**4a-hydroxytetrahydrobiopterin dehydratase (PCBD2), Sus scrofa [I3LUU1]**

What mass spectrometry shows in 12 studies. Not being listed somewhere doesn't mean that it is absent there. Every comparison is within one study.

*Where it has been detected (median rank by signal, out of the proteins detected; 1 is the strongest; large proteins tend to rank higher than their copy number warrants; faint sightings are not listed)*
- lung — no. 1000 of 4600 (1 study)
- liver — no. 1300 of 5600 (1 study)
- jejunum — no. 1100 of 3500 (1 study)
- heart — no. 910 of 2400 (1 study)
- stomach fundus — no. 930 of 2400 (1 study)
- stomach pylorus — no. 1100 of 3000 (1 study)
- lung — no. 1700 of 6100 (1 study)
- distal colon — no. 1400 of 3200 (1 study)
- ileum — no. 1800 of 3300 (1 study)
- duodenum — no. 1900 of 3500 (1 study)
- skeletal muscle — no. 1900 of 3000 (1 study)
- pancreas — no. 3000 of 6500 (2 studies, 1800 to 4300)
- left atrium — no. 2700 of 5200 (1 study)
- right ventricle — no. 2800 of 5000 (1 study)
- left ventricle — no. 2800 of 5000 (1 study)
- caudate nucleus — no. 3000 of 5100 (1 study)
- right atrium — no. 3300 of 5200 (1 study)
- anterior pituitary cells — no. 4200 of 6400 (1 study)
- pancreatic ductal organoids — no. 4900 of 8300 (1 study)